**Secretoglobin family 3A member 2 (SCGB3A2) in Homo sapiens [Q96PL1]**

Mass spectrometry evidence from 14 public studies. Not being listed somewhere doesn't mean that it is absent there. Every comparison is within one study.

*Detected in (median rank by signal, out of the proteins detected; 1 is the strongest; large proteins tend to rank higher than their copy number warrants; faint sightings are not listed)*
* sputum — rank 520 of 1800 (3 studies, 490 to 1000)
* bronchoalveolar lavage fluid — rank 610 of 2000 (3 studies, 570 to 1300)
* amniotic fluid cells — rank 1100 of 1800 (3 studies, 500 to 1100)

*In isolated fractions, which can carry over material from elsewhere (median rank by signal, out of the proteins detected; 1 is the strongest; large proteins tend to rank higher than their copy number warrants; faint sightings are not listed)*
* amniotic fluid, extracellular vesicles — rank 580 of 3400 (3 studies, 51 to 900)

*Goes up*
* term vs second trimester gestation, in extracellular vesicles isolated from human amniotic fluid: 7.2x (n=6)
* primary ciliary dyskinesia vs cystic fibrosis before therapy, in sputum of adults and adolescents: 6x (n=29)

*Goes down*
* about 31-33 weeks vs about 20 weeks of gestation, in albumin-depleted amniotic fluid from pregnant women: 1.9x (n=7)
* squamous cell carcinoma vs adenocarcinoma, in early-stage non-small cell lung cancer tumours: 1.5x (n=32)
* large cell carcinoma vs adenocarcinoma, in early-stage non-small cell lung cancer tumours: 1.9x (n=22)